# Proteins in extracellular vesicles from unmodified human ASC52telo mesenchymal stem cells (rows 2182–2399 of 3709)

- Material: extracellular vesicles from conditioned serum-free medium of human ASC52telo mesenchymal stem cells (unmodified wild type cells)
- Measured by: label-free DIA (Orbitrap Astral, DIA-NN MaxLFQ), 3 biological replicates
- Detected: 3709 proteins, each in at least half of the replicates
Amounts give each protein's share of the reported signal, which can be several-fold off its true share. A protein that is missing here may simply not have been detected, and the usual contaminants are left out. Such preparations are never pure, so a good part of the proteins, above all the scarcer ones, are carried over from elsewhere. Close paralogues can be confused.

2182. SETD3 (Actin-histidine N-methyltransferase); 16 ppm, usual location: cytoplasm and nucleus
2183. B3GALT6 (Beta-1,3-galactosyltransferase 6); 16 ppm, usual location: Golgi
2184. CALHM5 (Calcium homeostasis modulator protein 5); 16 ppm, usual location: membrane
2185. FGFRL1 (Fibroblast growth factor receptor-like 1); 16 ppm, usual location: membrane
2186. NADSYN1 (Glutamine-dependent NAD(+) synthetase); 16 ppm
2187. YIF1B (Protein YIF1B); 16 ppm, usual location: endoplasmic reticulum and Golgi
2188. PGLYRP2 (N-acetylmuramoyl-L-alanine amidase); 16 ppm, detected in 2 of 3, usual location: secreted and membrane
2189. NUP93 (Nuclear pore complex protein Nup93); 16 ppm, usual location: nucleus and nuclear pore complex
2190. ENO2 (Gamma-enolase); 16 ppm, usual location: cytoplasm and cell membrane
2191. GOLGA4 (Golgin subfamily A member 4); 16 ppm, usual location: cytoplasm and Golgi
2192. PDLIM4 (PDZ and LIM domain protein 4); 16 ppm, usual location: cytoplasm and cytoskeleton
2193. NDFIP1 (NEDD4 family-interacting protein 1); 16 ppm, usual location: endosome membrane and Golgi
2194. RRP9 (U3 small nucleolar RNA-interacting protein 2); 16 ppm, usual location: nucleus and nucleolus
2195. NCAPG (Condensin complex subunit 3); 16 ppm, usual location: nucleus and cytoplasm
2196. FBL (rRNA 2'-O-methyltransferase fibrillarin); 16 ppm, usual location: nucleus and nucleolus
2197. LRSAM1 (E3 ubiquitin-protein ligase LRSAM1); 16 ppm, usual location: cytoplasm
2198. NOP56 (Nucleolar protein 56); 16 ppm, usual location: nucleus and nucleolus
2199. CA9 (Carbonic anhydrase 9); 16 ppm, usual location: nucleus and nucleolus
2200. RALY (RNA-binding protein Raly); 16 ppm, usual location: nucleus
2201. DNAJC13 (DnaJ homolog subfamily C member 13); 16 ppm, usual location: early endosome and early endosome membrane
2202. PGP (Glycerol-3-phosphate phosphatase); 16 ppm
2203. PPP1R21 (Protein phosphatase 1 regulatory subunit 21); 16 ppm, usual location: early endosome
2204. HGSNAT (Heparan-alpha-glucosaminide N-acetyltransferase); 16 ppm, usual location: lysosome
2205. MST1L/MST1 (Putative macrophage stimulating 1-like protein); 16 ppm, usual location: secreted
2206. RANBP9 (Ran-binding protein 9); 16 ppm, usual location: cytoplasm and nucleus
2207. NMI (N-myc-interactor); 16 ppm, usual location: cytoplasm and nucleus
2208. BAX (Apoptosis regulator BAX); 16 ppm, usual location: mitochondrion and cytoplasm
2209. FARP1 (FERM, ARHGEF and pleckstrin domain-containing protein 1); 16 ppm, usual location: cell membrane and synapse
2210. QDPR (Dihydropteridine reductase); 16 ppm
2211. ALDH7A1 (Alpha-aminoadipic semialdehyde dehydrogenase); 16 ppm, usual location: cytoplasm and cytosol
2212. SCFD1 (Sec1 family domain-containing protein 1); 16 ppm, usual location: cytoplasm and endoplasmic reticulum
2213. STX4 (Syntaxin-4); 16 ppm, usual location: cell membrane and cell projection
2214. OAT (Ornithine aminotransferase, mitochondrial); 16 ppm, usual location: mitochondrion
2215. GPR176 (G-protein coupled receptor 176); 16 ppm, usual location: cell membrane
2216. ADH1B/ADH1C (All-trans-retinol dehydrogenase [NAD(+)] ADH1B); 16 ppm, usual location: cytoplasm
2217. ITGB3 (Integrin beta-3); 16 ppm, usual location: cell membrane and cell projection
2218. HECTD1 (E3 ubiquitin-protein ligase HECTD1); 16 ppm
2219. HMGCS1 (Hydroxymethylglutaryl-CoA synthase, cytoplasmic); 16 ppm, usual location: cytoplasm
2220. FAM20B (Glycosaminoglycan xylosylkinase); 16 ppm, usual location: Golgi
2221. CSNK1G2/CSNK1G3/CSNK1G1 (Casein kinase I isoform gamma-2); 16 ppm, usual location: cytoplasm and cell cortex
2222. NUTF2 (Nuclear transport factor 2); 16 ppm, usual location: cytoplasm and cytosol
2223. TSNAX (Translin-associated protein X); 16 ppm, usual location: cytoplasm and perinuclear region
2224. TRIM25 (E3 ubiquitin/ISG15 ligase TRIM25); 16 ppm, usual location: cytoplasm and stress granule
2225. IPO11 (Importin-11); 16 ppm, usual location: cytoplasm and nucleus
2226. MICAL1 ([F-actin]-monooxygenase MICAL1); 15 ppm, usual location: cytoplasm and cytoskeleton
2227. PPP1R11 (E3 ubiquitin-protein ligase PPP1R11); 15 ppm
2228. LAP3 (Cytosol aminopeptidase); 15 ppm, usual location: cytoplasm
2229. RRAGB/RRAGA (Ras-related GTP-binding protein B); 15 ppm, usual location: cytoplasm and lysosome
2230. RND3 (Rho-related GTP-binding protein RhoE); 15 ppm, usual location: Golgi
2231. ATP5F1C (ATP synthase F(1) complex subunit gamma, mitochondrial); 15 ppm, usual location: mitochondrion
2232. PNMA2 (Paraneoplastic antigen Ma2); 15 ppm, usual location: nucleus and nucleolus
2233. TLN2 (Talin-2); 15 ppm, usual location: cytoplasm and cell junction
2234. PSMD4 (26S proteasome non-ATPase regulatory subunit 4); 15 ppm
2235. CPSF7 (Cleavage and polyadenylation specificity factor subunit 7); 15 ppm, usual location: nucleus and cytoplasm
2236. HP1BP3 (Heterochromatin protein 1-binding protein 3); 15 ppm, usual location: nucleus and chromosome
2237. ISOC1 (Isochorismatase domain-containing protein 1); 15 ppm
2238. PCDH18 (Protocadherin-18); 15 ppm, usual location: cell membrane
2239. CHORDC1 (Cysteine and histidine-rich domain-containing protein 1); 15 ppm
2240. SPIN1 (Spindlin-1); 15 ppm, usual location: nucleus and nucleolus
2241. LXN (Latexin); 15 ppm, usual location: cytoplasm
2242. RAE1 (mRNA export factor RAE1); 15 ppm, usual location: cytoplasm and nucleus
2243. L3HYPDH (Trans-3-hydroxy-L-proline dehydratase); 15 ppm
2244. FYCO1 (FYVE and coiled-coil domain-containing protein 1); 15 ppm, usual location: cytoplasmic vesicle and autophagosome
2245. NPEPL1 (Probable aminopeptidase NPEPL1); 15 ppm
2246. ECHS1 (Enoyl-CoA hydratase, mitochondrial); 15 ppm, usual location: mitochondrion
2247. EHBP1 (EH domain-binding protein 1); 15 ppm, usual location: cytoplasm and membrane
2248. WASL (Actin nucleation-promoting factor WASL); 15 ppm, usual location: cytoplasm and cytoskeleton
2249. GFPT2 (Glutamine--fructose-6-phosphate aminotransferase [isomerizing] 2); 15 ppm
2250. LIN7C (Protein lin-7 homolog C); 15 ppm, usual location: cell membrane and basolateral cell membrane
2251. PBDC1 (Protein PBDC1); 15 ppm
2252. ARL1 (ADP-ribosylation factor-like protein 1); 15 ppm, usual location: Golgi and membrane
2253. NPTX1 (Neuronal pentraxin-1); 15 ppm, usual location: secreted and cytoplasmic vesicle
2254. NPM3 (Nucleoplasmin-3); 15 ppm, usual location: nucleus and nucleolus
2255. ARSB (Arylsulfatase B); 15 ppm, usual location: lysosome and cell surface
2256. TJP2 (Tight junction protein 2); 15 ppm, usual location: cell junction and adherens junction
2257. CMAS (N-acylneuraminate cytidylyltransferase); 15 ppm, usual location: nucleus
2258. S100A8 (Protein S100-A8); 15 ppm, usual location: secreted and cytoplasm
2259. HIBCH (3-hydroxyisobutyryl-CoA hydrolase, mitochondrial); 15 ppm, usual location: mitochondrion
2260. U2AF1/U2AF1L4 (Splicing factor U2AF 35 kDa subunit); 15 ppm, usual location: nucleus
2261. PAK4 (Serine/threonine-protein kinase PAK 4); 15 ppm, detected in 2 of 3, usual location: cytoplasm
2262. STK39 (STE20/SPS1-related proline-alanine-rich protein kinase); 15 ppm, usual location: cytoplasm and nucleus
2263. DNAJB8/DNAJB2/DNAJB6 (DnaJ homolog subfamily B member 8); 15 ppm
2264. SASH1 (SAM and SH3 domain-containing protein 1); 15 ppm, usual location: cytoplasm
2265. KIAA0319L (Dyslexia-associated protein KIAA0319-like protein); 15 ppm, usual location: cytoplasmic granule membrane and Golgi
2266. CSNK2A2 (Casein kinase II subunit alpha'); 15 ppm, usual location: nucleus and cytoplasm
2267. ATP6V1D (V-type proton ATPase subunit D); 15 ppm, usual location: membrane and cytoplasmic vesicle
2268. HS6ST1/HS6ST3/HS6ST2 (Heparan-sulfate 6-O-sulfotransferase 1); 15 ppm, usual location: membrane
2269. F3 (Tissue factor); 15 ppm, usual location: membrane and secreted
2270. CDC42BPB (Serine/threonine-protein kinase MRCK beta); 15 ppm, usual location: cytoplasm and cell membrane
2271. PYCR1/PYCR2 (Pyrroline-5-carboxylate reductase 1, mitochondrial); 15 ppm, usual location: mitochondrion
2272. AZGP1 (Zinc-alpha-2-glycoprotein); 15 ppm, usual location: secreted
2273. MET (Hepatocyte growth factor receptor); 15 ppm, usual location: membrane and secreted
2274. UBE2Z (Ubiquitin-conjugating enzyme E2 Z); 15 ppm, usual location: cytoplasm and nucleus
2275. XXYLT1 (Xyloside xylosyltransferase 1); 15 ppm, usual location: endoplasmic reticulum
2276. RELA (Transcription factor p65); 15 ppm, usual location: nucleus and cytoplasm
2277. HSPB7 (Heat shock protein beta-7); 15 ppm, usual location: cytoplasm and nucleus
2278. H1-10 (Histone H1.10); 15 ppm, usual location: nucleus and chromosome
2279. GAPVD1 (GTPase-activating protein and VPS9 domain-containing protein 1); 15 ppm, usual location: membrane and endosome
2280. ITSN1 (Intersectin-1); 15 ppm, usual location: endomembrane system and synapse
2281. SFRP4 (Secreted frizzled-related protein 4); 15 ppm, usual location: secreted
2282. WDR44 (WD repeat-containing protein 44); 15 ppm, usual location: cytoplasm and cytosol
2283. VPS37B (Vacuolar protein sorting-associated protein 37B); 15 ppm, usual location: late endosome membrane
2284. RASA1 (Ras GTPase-activating protein 1); 15 ppm, usual location: cytoplasm
2285. EPS15 (Epidermal growth factor receptor substrate 15); 15 ppm, usual location: cytoplasm and cell membrane
2286. ELL2 (RNA polymerase II elongation factor ELL2); 15 ppm, usual location: nucleus
2287. DCPS (m7GpppX diphosphatase); 15 ppm, usual location: cytoplasm and nucleus
2288. ADPRS (ADP-ribosylhydrolase ARH3); 15 ppm, usual location: nucleus and cytoplasm
2289. CHST3 (Carbohydrate sulfotransferase 3); 15 ppm, usual location: Golgi
2290. GSDMA (Gasdermin-A); 15 ppm, usual location: cytoplasm and perinuclear region
2291. FTO (Alpha-ketoglutarate-dependent dioxygenase FTO); 15 ppm, usual location: nucleus and cytoplasm
2292. EDC4 (Enhancer of mRNA-decapping protein 4); 15 ppm, usual location: cytoplasm and p-body
2293. HOMER3 (Homer protein homolog 3); 15 ppm, usual location: cytoplasm and postsynaptic density
2294. CEP170 (Centrosomal protein of 170 kDa); 15 ppm, usual location: cytoplasm and cytoskeleton
2295. DPP7 (Dipeptidyl peptidase 2); 14 ppm, usual location: lysosome and cytoplasmic vesicle
2296. EML2 (Echinoderm microtubule-associated protein-like 2); 14 ppm, usual location: cytoplasm and cytoskeleton
2297. CHST11 (Carbohydrate sulfotransferase 11); 14 ppm, usual location: Golgi
2298. NGLY1 (Peptide-N(4)-(N-acetyl-beta-glucosaminyl)asparagine amidase); 14 ppm, usual location: cytoplasm
2299. RNPS1 (RNA-binding protein with serine-rich domain 1); 14 ppm, usual location: nucleus and cytoplasm
2300. FHL3 (Four and a half LIM domains protein 3); 14 ppm, usual location: nucleus and cytoplasm
2301. PRAF2 (PRA1 family protein 2); 14 ppm, usual location: endosome membrane
2302. HGFAC (Hepatocyte growth factor activator serine protease); 14 ppm, usual location: secreted
2303. NUDT1 (Oxidized purine nucleoside triphosphate hydrolase); 14 ppm, usual location: cytoplasm and cytosol
2304. LRRC8A (Volume-regulated anion channel subunit LRRC8A); 14 ppm, usual location: cell membrane and lysosome
2305. SLC52A2 (Solute carrier family 52, riboflavin transporter, member 2); 14 ppm, usual location: cell membrane
2306. RFLNB (Refilin-B); 14 ppm, usual location: cytoplasm and cytoskeleton
2307. GALM (Galactose mutarotase); 14 ppm, usual location: cytoplasm
2308. ATP6V1G1 (V-type proton ATPase subunit G 1); 14 ppm, usual location: apical cell membrane
2309. NPLOC4 (Nuclear protein localization protein 4 homolog); 14 ppm, usual location: cytoplasm and cytosol
2310. KIRREL1 (Kin of IRRE-like protein 1); 14 ppm, usual location: cell membrane
2311. SMAP1 (Stromal membrane-associated protein 1); 14 ppm, usual location: cell membrane
2312. APLP1 (Amyloid beta precursor like protein 1); 14 ppm, usual location: cell membrane and cytoplasm
2313. QPCT (Glutaminyl-peptide cyclotransferase); 14 ppm, usual location: secreted
2314. TMED9 (Transmembrane emp24 domain-containing protein 9); 14 ppm, usual location: endoplasmic reticulum and Golgi
2315. IMPA1 (Inositol monophosphatase 1); 14 ppm, usual location: cytoplasm
2316. RBPJ (Recombining binding protein suppressor of hairless); 14 ppm, usual location: nucleus and cytoplasm
2317. HSPB8 (Heat shock protein beta-8); 14 ppm, usual location: cytoplasm and nucleus
2318. NIBAN1 (Protein Niban 1); 14 ppm, usual location: cytoplasm and membrane
2319. SHMT1 (Serine hydroxymethyltransferase, cytosolic); 14 ppm, usual location: cytoplasm
2320. NEK7 (Serine/threonine-protein kinase Nek7); 14 ppm, usual location: nucleus and cytoplasm
2321. NAP1L1 (Nucleosome assembly protein 1-like 1); 14 ppm, usual location: nucleus and melanosome
2322. YES1 (Tyrosine-protein kinase Yes); 14 ppm, usual location: cell membrane and cytoplasm
2323. IFIT1 (Antiviral innate immune response effector IFIT1); 14 ppm, usual location: cytoplasm
2324. ALDH18A1 (Delta-1-pyrroline-5-carboxylate synthase); 14 ppm, usual location: mitochondrion
2325. CLCN7 (H(+)/Cl(-) exchange transporter 7); 14 ppm, usual location: lysosome
2326. ARIH1 (E3 ubiquitin-protein ligase ARIH1); 14 ppm, usual location: cytoplasm and nucleus
2327. Q6ZSR9 (Uncharacterized protein FLJ45252); 14 ppm
2328. CCDC93 (Coiled-coil domain-containing protein 93); 14 ppm, usual location: early endosome
2329. CYRIA/CYRIB (CYFIP-related Rac1 interactor A); 14 ppm, usual location: membrane
2330. OSTM1 (Osteopetrosis-associated transmembrane protein 1); 14 ppm, usual location: lysosome
2331. MRRF (Ribosome-recycling factor, mitochondrial); 14 ppm, usual location: mitochondrion
2332. UGGT2 (UDP-glucose:glycoprotein glucosyltransferase 2); 14 ppm, usual location: endoplasmic reticulum
2333. HNRNPA0 (Heterogeneous nuclear ribonucleoprotein A0); 14 ppm, usual location: nucleus
2334. BOLA2 (BolA-like protein 2); 14 ppm, usual location: cytoplasm and nucleus
2335. ARL3 (ADP-ribosylation factor-like protein 3); 14 ppm, usual location: Golgi and cytoplasm
2336. CHSY1 (Chondroitin sulfate synthase 1); 14 ppm, usual location: Golgi and secreted
2337. GMFB (Glia maturation factor beta); 14 ppm
2338. PRKCA (Protein kinase C alpha type); 14 ppm, usual location: cytoplasm and cell membrane
2339. UBE2E3 (Ubiquitin-conjugating enzyme E2 E3); 14 ppm, usual location: nucleus and cytoplasm
2340. IGF2BP2 (Insulin-like growth factor 2 mRNA-binding protein 2); 14 ppm, usual location: nucleus and cytoplasm
2341. HNRNPH3 (Heterogeneous nuclear ribonucleoprotein H3); 14 ppm, usual location: nucleus
2342. VAC14 (Protein VAC14 homolog); 14 ppm, usual location: endosome membrane and microsome membrane
2343. WDR45B (WD repeat domain phosphoinositide-interacting protein 3); 14 ppm, usual location: preautophagosomal structure and lysosome
2344. GIPC1 (PDZ domain-containing protein GIPC1); 14 ppm, usual location: cytoplasm and membrane
2345. USP15 (Ubiquitin carboxyl-terminal hydrolase 15); 14 ppm, usual location: cytoplasm and nucleus
2346. ATP6V1C1/ATP6V1C2 (V-type proton ATPase subunit C 1); 14 ppm, usual location: cytoplasmic vesicle and secretory vesicle
2347. RBBP9 (Serine hydrolase RBBP9); 14 ppm
2348. MTR (Methionine synthase); 14 ppm, usual location: cytoplasm
2349. AP1S1 (AP-1 complex subunit sigma-1A); 14 ppm, usual location: Golgi and cytoplasmic vesicle membrane
2350. GSTK1 (Glutathione S-transferase kappa 1); 14 ppm, usual location: peroxisome
2351. ARFGAP3 (ADP-ribosylation factor GTPase-activating protein 3); 14 ppm, usual location: cytoplasm and Golgi
2352. CACHD1 (VWFA and cache domain-containing protein 1); 14 ppm, usual location: membrane
2353. DDX23 (Probable ATP-dependent RNA helicase DDX23); 14 ppm, usual location: nucleus and chromosome
2354. ADGRF5 (Adhesion G protein-coupled receptor F5); 14 ppm, usual location: cell membrane
2355. LSM7 (U6 snRNA-associated Sm-like protein LSm7); 14 ppm, usual location: nucleus
2356. MON2 (Protein MON2 homolog); 14 ppm, usual location: early endosome membrane
2357. RAP1GDS1 (Rap1 GTPase-GDP dissociation stimulator 1); 14 ppm, usual location: cytoplasm and cytosol
2358. NMNAT1 (Nicotinamide/nicotinic acid mononucleotide adenylyltransferase 1); 14 ppm, usual location: nucleus
2359. BLMH (Bleomycin hydrolase); 14 ppm, usual location: cytoplasm and cytoplasmic granule
2360. GMPPB (Mannose-1-phosphate guanylyltransferase catalytic subunit beta); 14 ppm, usual location: cytoplasm
2361. TRIP11 (Thyroid receptor-interacting protein 11); 14 ppm, usual location: Golgi and cytoplasm
2362. GSTM4/GSTM5/GSTM1/… (Glutathione S-transferase Mu 4); 14 ppm, usual location: cytoplasm
2363. RABL6 (Rab-like protein 6); 13 ppm, usual location: cytoplasm and nucleus
2364. CILP2 (Cartilage intermediate layer protein 2); 13 ppm, usual location: secreted and extracellular space
2365. IKBIP (Inhibitor of nuclear factor kappa-B kinase-interacting protein); 13 ppm, usual location: endoplasmic reticulum
2366. PCYT1A (Choline-phosphate cytidylyltransferase A); 13 ppm, usual location: cytoplasm and cytosol
2367. PHAX (Phosphorylated adapter RNA export protein); 13 ppm, usual location: nucleus and nucleoplasm
2368. DYNLL2 (Dynein light chain 2, cytoplasmic); 13 ppm, usual location: cytoplasm and cytoskeleton
2369. PDE5A (cGMP-specific 3',5'-cyclic phosphodiesterase); 13 ppm
2370. STX12 (Syntaxin-12); 13 ppm, usual location: endosome membrane and Golgi
2371. AP3M1 (AP-3 complex subunit mu-1); 13 ppm, usual location: Golgi and cytoplasmic vesicle membrane
2372. CBFB (Core-binding factor subunit beta); 13 ppm, usual location: nucleus
2373. HADHA (Trifunctional enzyme subunit alpha, mitochondrial); 13 ppm, usual location: mitochondrion
2374. ZC3H4 (Zinc finger CCCH domain-containing protein 4); 13 ppm, usual location: chromosome
2375. OSGEP (tRNA N6-adenosine threonylcarbamoyltransferase); 13 ppm, usual location: cytoplasm and nucleus
2376. SEPHS1 (Selenide, water dikinase 1); 13 ppm, usual location: cell membrane and nucleus
2377. MAPK14 (Mitogen-activated protein kinase 14); 13 ppm, usual location: cytoplasm and nucleus
2378. OLFM2 (Noelin-2); 13 ppm, detected in 2 of 3, usual location: secreted and synapse
2379. KCTD10 (BTB/POZ domain-containing adapter for CUL3-mediated RhoA degradation protein 3); 13 ppm, usual location: nucleus
2380. MICALL1 (MICAL-like protein 1); 13 ppm, usual location: recycling endosome membrane and late endosome membrane
2381. NCS1 (Neuronal calcium sensor 1); 13 ppm, usual location: Golgi and postsynaptic density
2382. GLIPR1 (Glioma pathogenesis-related protein 1); 13 ppm, usual location: membrane
2383. UNC45A (Protein unc-45 homolog A); 13 ppm, usual location: cytoplasm and perinuclear region
2384. EPS8 (Epidermal growth factor receptor kinase substrate 8); 13 ppm, usual location: cytoplasm and cell cortex
2385. NDRG3 (Protein NDRG3); 13 ppm
2386. EMD (Emerin); 13 ppm, usual location: nucleus
2387. RIPOR1 (Rho family-interacting cell polarization regulator 1); 13 ppm, usual location: cytoplasm and Golgi
2388. ATXN2 (Ataxin-2); 13 ppm, usual location: cytoplasm
2389. COLEC10 (Collectin-10); 13 ppm, usual location: secreted and Golgi
2390. FNBP1 (Formin-binding protein 1); 13 ppm, usual location: cytoplasm and cytoskeleton
2391. EXOSC9 (Exosome complex component RRP45); 13 ppm, usual location: cytoplasm and nucleus
2392. SLC25A3 (Solute carrier family 25 member 3); 13 ppm, usual location: mitochondrion
2393. CMBL (Carboxymethylenebutenolidase homolog); 13 ppm, usual location: cytoplasm and cytosol
2394. PDCD10 (Programmed cell death protein 10); 13 ppm, usual location: cytoplasm and Golgi
2395. WBP2 (WW domain-binding protein 2); 13 ppm, usual location: cytoplasm and nucleus
2396. CDK1 (Cyclin-dependent kinase 1); 13 ppm, usual location: nucleus and cytoplasm
2397. TUBG1/TUBG2 (Tubulin gamma-1 chain); 13 ppm, usual location: cytoplasm and cytoskeleton
2398. SYNC (Syncoilin); 13 ppm, usual location: cytoplasm and perinuclear region
2399. SELENBP1 (Methanethiol oxidase); 13 ppm, usual location: nucleus and cytoplasm